## Interaction partners of N-terminally FLAG-HA-tagged FAM98B in human HEK293 Flp-In T-REx cells

FAM98B is one of three FAM98 paralogs that can bind the tRNA ligase complex; RTCB is the catalytic ligase of that complex. Ashwin (encoded by C2orf49) is a vertebrate-specific subunit of the complex and carries nuclear localisation signals. FAM98B with an N-terminal FLAG-HA tag was induced with doxycycline in stably engineered cells and pulled down with anti-FLAG beads. Parental cells lacking a construct serve as the control.

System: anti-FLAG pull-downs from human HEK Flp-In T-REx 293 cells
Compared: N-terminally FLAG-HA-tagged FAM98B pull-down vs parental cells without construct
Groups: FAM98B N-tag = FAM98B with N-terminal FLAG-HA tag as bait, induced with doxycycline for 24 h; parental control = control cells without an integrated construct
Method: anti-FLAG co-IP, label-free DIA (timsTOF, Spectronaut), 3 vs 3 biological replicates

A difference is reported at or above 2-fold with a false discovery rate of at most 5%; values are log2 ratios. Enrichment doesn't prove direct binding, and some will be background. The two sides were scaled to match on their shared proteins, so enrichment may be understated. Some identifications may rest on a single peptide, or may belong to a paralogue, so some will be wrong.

Of 8875 proteins compared, 27 were enriched.

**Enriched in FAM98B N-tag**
Gene	Name	Log2 ratio	Replicates agreeing	q
C2orf49	Ashwin	+7.5	3/3	1e-10
FAM98B	Protein FAM98B	+6.1	3/3	1e-09
DDX1	ATP-dependent RNA helicase DDX1	+5.2	3/3	2e-09
RTRAF	RNA transcription, translation and transport factor protein	+4.9	3/3	2e-08
RTCB	RNA-splicing ligase RtcB homolog	+4.9	3/3	2e-08
PHYHD1	Phytanoyl-CoA dioxygenase domain-containing protein 1	+2.7	2/2	0.0005
PRMT1	Protein arginine N-methyltransferase 1	+2.1	3/3	3e-06
HVCN1	Voltage-gated hydrogen channel 1	+1.6	3/3	0.0003
SYT1	Synaptotagmin-1	+1.3	3/3	2e-05
MTSS2	Protein MTSS 2	+1.3	2/2	0.02
TTC39B	Tetratricopeptide repeat protein 39B	+1.3	2/2	0.009
SELENON	Selenoprotein N	+1.2	3/3	2e-05
GDPD1	Lysophospholipase D GDPD1	+1.2	3/3	2e-05
RPL22L1	Ribosomal protein eL22-like	+1.2	3/3	7e-05
CA12	Carbonic anhydrase 12	+1.2	3/3	0.0005
SLC25A52	Mitochondrial nicotinamide adenine dinucleotide transporter SLC25A52	+1.2	3/3	0.003
OTX1	Homeobox protein OTX1	+1.1	3/3	0.003
TMEM259	Membralin	+1.1	3/3	0.0002
MFAP2	Microfibrillar-associated protein 2	+1.1	3/3	0.0002
ZNF273	Zinc finger protein 273	+1.1	3/3	0.0006
RIMKLA	N-acetylaspartylglutamate synthase A	+1.1	2/2	0.01
RAPGEF2	Rap guanine nucleotide exchange factor 2	+1.1	3/3	0.008
IFIT3	Interferon-induced protein with tetratricopeptide repeats 3	+1.1	2/2	0.02
RAB32	Ras-related protein Rab-32	+1.0	3/3	0.001
LAMP2	Lysosome-associated membrane glycoprotein 2	+1.0	3/3	8e-05
ELOVL1	Very long chain fatty acid elongase 1	+1.0	3/3	0.004
NDRG2	Protein NDRG2	+1.0	3/3	7e-05

Ashwin is the most strongly enriched protein, even more than the FAM98B bait. The tRNA ligase complex subunits DDX1, RTRAF and RTCB come next, each enriched roughly 30-fold. Most other rows rise only about 2-fold, so they are weaker candidates than this core complex.